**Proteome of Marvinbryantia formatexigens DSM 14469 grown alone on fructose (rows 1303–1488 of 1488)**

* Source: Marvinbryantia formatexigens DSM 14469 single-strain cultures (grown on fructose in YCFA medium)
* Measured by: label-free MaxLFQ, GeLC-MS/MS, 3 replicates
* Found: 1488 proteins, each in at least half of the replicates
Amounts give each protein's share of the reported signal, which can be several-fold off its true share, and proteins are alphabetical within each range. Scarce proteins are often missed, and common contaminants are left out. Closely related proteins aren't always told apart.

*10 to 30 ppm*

| gene or accession | name |
| --- | --- |
| EET58231.1 | hypothetical protein BRYFOR_09830 |
| EET58283.1 | alcohol dehydrogenase, iron-dependent |
| EET58296.1 | aspartyl/glutamyl-tRNA(Asn/Gln) amidotransferase, C subunit |
| EET58460.1 | recombination protein U |
| EET58502.1 | exodeoxyribonuclease VII, small subunit |
| EET58516.1 | ribonuclease HI |
| EET58533.1 | hypothetical protein BRYFOR_09541 |
| EET58549.1 | aspartate carbamoyltransferase, regulatory subunit |
| EET58555.1 | HDIG domain protein |
| EET58583.1 | hypothetical protein BRYFOR_09419 |
| EET58611.1 | beta-lactamase |
| EET58779.1 | ABC transporter, solute-binding protein |
| EET58841.1 | LytTr DNA-binding domain protein |
| EET58899.1 | ribonuclease P protein component |
| EET58932.1 | hypothetical protein BRYFOR_09038 |
| EET58935.1 | hypothetical protein BRYFOR_09041 |
| EET58949.1 | transcriptional regulator, MerR family |
| EET58963.1 | type II restriction endonuclease |
| EET58971.1 | hypothetical protein BRYFOR_09077 |
| EET58984.1 | bacterial group 2 Ig-like protein |
| EET59042.1 | hypothetical protein BRYFOR_08951 |
| EET59137.1 | transcriptional regulator, MerR family |
| EET59193.1 | hypothetical protein BRYFOR_08907 |
| EET59198.1 | HD domain protein |
| EET59206.1 | prevent-host-death family protein |
| EET59252.1 | putative translation elongation factor G |
| EET59272.1 | transcriptional regulator, ArsR family |
| EET59288.1 | ABC transporter, ATP-binding protein |
| EET59410.1 | peptidase C26 |
| EET59493.1 | 2-C-methyl-D-erythritol 4-phosphate cytidylyltransferase |
| EET59510.1 | hypothetical protein BRYFOR_08602 |
| EET59520.1 | acetyltransferase, GNAT family |
| EET59629.1 | hypothetical protein BRYFOR_08487 |
| EET59651.1 | hypothetical protein BRYFOR_08267 |
| EET59706.1 | response regulator receiver domain protein |
| EET59757.1 | ABC transporter, permease protein |
| EET59945.1 | carbon starvation protein CstA |
| EET59951.1 | RND transporter, HAE1/HME family, permease protein |
| EET60037.1 | hypothetical protein BRYFOR_07888 |
| EET60057.1 | Spo0E like sporulation regulatory protein |
| EET60138.1 | bacterial membrane protein YfhO |
| EET60200.1 | tRNA methylthiotransferase YqeV |
| EET60202.1 | RNAse H domain protein, YqgF family |
| EET60484.1 | glycosyltransferase, group 1 family protein |
| EET60590.1 | phosphocarrier protein HPr family protein |
| EET60654.1 | glycosyltransferase, group 2 family protein |
| EET60701.1 | ethanolamine utilization protein, EutH |
| EET60924.1 | acetyltransferase, GNAT family |
| EET60926.1 | ABC transporter, ATP-binding protein |
| EET60927.1 | ABC transporter, ATP-binding protein |
| EET60956.1 | hydrolase, NUDIX family |
| EET60971.1 | MBOAT family protein |
| EET61023.1 | hypothetical protein BRYFOR_07091 |
| EET61041.1 | hypothetical protein BRYFOR_07109 |
| EET61064.1 | pseudouridylate synthase |
| EET61090.1 | transcriptional regulator, LysR family |
| EET61124.1 | hypothetical protein BRYFOR_06769 |
| EET61147.1 | hypothetical protein BRYFOR_06792 |
| EET61177.1 | hypothetical protein BRYFOR_06822 |
| EET61199.1 | transcriptional regulator, LacI family |
| EET61407.1 | hypothetical protein BRYFOR_06582 |
| EET61428.1 | hypothetical protein BRYFOR_06603 |
| EET61449.1 | branched-chain amino acid ABC transporter, permease protein |
| EET61450.1 | branched-chain amino acid ABC transporter, permease protein |
| EET61459.1 | tRNA pseudouridine synthase A |
| EET61513.1 | response regulator receiver domain protein |
| EET61524.1 | 23S rRNA (uracil-5-)-methyltransferase RumA |
| EET61527.1 | transcriptional regulator, GntR family |
| EET61550.1 | hypothetical protein BRYFOR_06233 |
| EET61571.1 | hypothetical protein BRYFOR_06254 |
| EET61642.1 | hypothetical protein BRYFOR_06325 |
| EET61651.1 | transcriptional regulator, MarR family |
| EET61678.1 | hypothetical protein BRYFOR_06361 |
| EET61739.1 | capsular exopolysaccharide family |
| EET61748.1 | dephospho-CoA kinase |
| EET61755.1 | arylsulfatase |
| EET61843.1 | transcriptional regulator, HxlR family |
| EET61853.1 | DNA-binding helix-turn-helix protein |
| EET61912.1 | transcriptional regulator, AraC family |
| EET61920.1 | hypothetical protein BRYFOR_06112 |
| EET61931.1 | HD domain protein |
| EET62028.1 | methyltransferase domain protein |
| EET62034.1 | hypothetical protein BRYFOR_05697 |
| EET62096.1 | exonuclease SbcCD, D subunit |
| EET62097.1 | RecF/RecN/SMC N-terminal domain protein |
| EET62098.1 | thymidine kinase |
| EET62157.1 | hypothetical protein BRYFOR_05821 |
| EET62166.1 | ATPase/histidine kinase/DNA gyrase B/HSP90 domain protein |
| EET62174.1 | transcriptional regulator, Sir2 family |
| EET62316.1 | hypothetical protein BRYFOR_05349 |
| EET62356.1 | transcriptional regulator, Cro/CI family |
| EET62460.1 | hypothetical protein BRYFOR_05495 |
| EET62508.1 | hypothetical protein BRYFOR_05543 |
| EET62573.1 | ferrous iron transport protein B |
| EET62623.1 | ABC transporter, permease protein |
| EET62639.1 | hypothetical protein BRYFOR_05674 |
| EET62692.1 | hypothetical protein BRYFOR_05042 |
| EET62734.1 | transcriptional regulator, DeoR family |
| EET62866.1 | transcriptional regulator, BlaI/MecI/CopY family |
| EET62874.1 | ABC transporter, ATP-binding protein |
| EET62914.1 | DNA-binding helix-turn-helix protein |
| EET62916.1 | hypothetical protein BRYFOR_05267 |

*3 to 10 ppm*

| id | description |
| --- | --- |
| EET58238.1 | HAD phosphatase, family IIIA |
| EET58239.1 | DNA polymerase III, alpha subunit, Gram-positive type |
| EET58348.1 | hypothetical protein BRYFOR_09684 |
| EET58361.1 | prevent-host-death family protein |
| EET58368.1 | Acyl-ACP thioesterase |
| EET58927.1 | hypothetical protein BRYFOR_09033 |
| EET59148.1 | glycosyl hydrolase family 3 N-terminal domain protein |
| EET59192.1 | nucleotidyltransferase substrate-binding family protein |
| EET59385.1 | hypothetical protein BRYFOR_08699 |
| EET59403.1 | transporter, major facilitator family protein |
| EET59497.1 | ribosomal-protein-alanine acetyltransferase |
| EET59524.1 | transcriptional regulator, MarR family |
| EET59718.1 | efflux ABC transporter, permease protein |
| EET59733.1 | transcriptional regulator, AbrB family |
| EET59844.1 | DNA-binding helix-turn-helix protein |
| EET59906.1 | hypothetical protein BRYFOR_08030 |
| EET59923.1 | hypothetical protein BRYFOR_08047 |
| EET59961.1 | ABC transporter, permease protein |
| EET60035.1 | hypothetical protein BRYFOR_07886 |
| EET60090.1 | Ser/Thr phosphatase family protein |
| EET60135.1 | ATP-dependent nuclease subunit B |
| EET60136.1 | ATP-dependent nuclease subunit A |
| EET60278.1 | glycosyl hydrolase family 38 C-terminal domain protein |
| EET60378.1 | hypothetical protein BRYFOR_07574 |
| EET60568.1 | hypothetical protein BRYFOR_07386 |
| EET60584.1 | bacterial sugar transferase |
| EET60769.1 | hypothetical protein BRYFOR_07231 |
| EET60936.1 | DNA topoisomerase |
| EET60992.1 | glycosyl hydrolase family 3 N-terminal domain protein |
| EET61057.1 | Na/Pi-cotransporter II-like protein |
| EET61129.1 | hypothetical protein BRYFOR_06774 |
| EET61207.1 | hypothetical protein BRYFOR_06852 |
| EET61264.1 | glycosyl hydrolase family 3 N-terminal domain protein |
| EET61396.1 | transcriptional regulator, Crp/Fnr family |
| EET61460.1 | hypothetical protein BRYFOR_06635 |
| EET61505.1 | nucleotidyltransferase domain protein |
| EET61568.1 | S4 domain protein |
| EET61799.1 | hypothetical protein BRYFOR_05991 |
| EET61877.1 | hypothetical protein BRYFOR_06069 |
| EET61909.1 | glycosyl hydrolase family 2, sugar binding domain protein |
| EET61923.1 | cell wall-binding repeat protein |
| EET61980.1 | pilin isopeptide linkage domain protein |
| EET62040.1 | CRISPR-associated endonuclease Cas3-HD |
| EET62456.1 | hypothetical protein BRYFOR_05491 |
| EET62741.1 | putative sgc region protein SgcQ |
| EET62799.1 | amino acid carrier protein |
| EET62848.1 | ABC transporter, permease protein |
| EET62875.1 | ABC transporter, ATP-binding protein |
| EET62927.1 | stage V sporulation protein G |
| EET62954.1 | hypothetical protein BRYFOR_05305 |

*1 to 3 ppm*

| gene or accession | name |
| --- | --- |
| EET58123.1 | NADH-ubiquinone/plastoquinone (complex I) family protein |
| EET58270.1 | ABC transporter, ATP-binding protein |
| EET58521.1 | arylsulfatase |
| EET58570.1 | ABC transporter, permease protein |
| EET58644.1 | transporter, small conductance mechanosensitive ion channel MscS family protein |
| EET59551.1 | MATE efflux family protein |
| EET59758.1 | ABC transporter, permease protein |
| EET60064.1 | phospho-N-acetylmuramoyl-pentapeptide-transferase |
| EET60282.1 | ABC transporter, ATP-binding protein |
| EET60283.1 | ABC transporter, ATP-binding protein |
| EET60477.1 | polysaccharide biosynthesis protein |
| EET60586.1 | hypothetical protein BRYFOR_07404 |
| EET60625.1 | hypothetical protein BRYFOR_07443 |
| EET60638.1 | hypothetical protein BRYFOR_07463 |
| EET60648.1 | undecaprenyl-phosphate glucose phosphotransferase |
| EET60652.1 | putative ATP synthase F0, A subunit |
| EET60778.1 | ABC transporter transmembrane region |
| EET60779.1 | ABC transporter, ATP-binding protein |
| EET60781.1 | ABC transporter, ATP-binding protein |
| EET60951.1 | bacterial membrane protein YfhO |
| EET61165.1 | hypothetical protein BRYFOR_06810 |
| EET61223.1 | ABC transporter, permease protein |
| EET61391.1 | amino acid carrier protein |
| EET61575.1 | cell cycle protein, FtsW/RodA/SpoVE family |
| EET62237.1 | transporter, CPA2 family |
| EET62562.1 | MATE efflux family protein |
| EET62615.1 | putative sodium/proline symporter |
| EET62909.1 | efflux ABC transporter, permease protein |

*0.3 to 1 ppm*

| id | protein |
| --- | --- |
| EET58562.1 | hypothetical protein BRYFOR_09486 |
| EET59537.1 | ferrous iron transport protein B |
| EET60567.1 | hypothetical protein BRYFOR_07385 |
| EET61266.1 | hypothetical protein BRYFOR_06911 |
| EET61879.1 | hypothetical protein BRYFOR_06071 |
| EET62642.1 | ABC transporter, permease protein |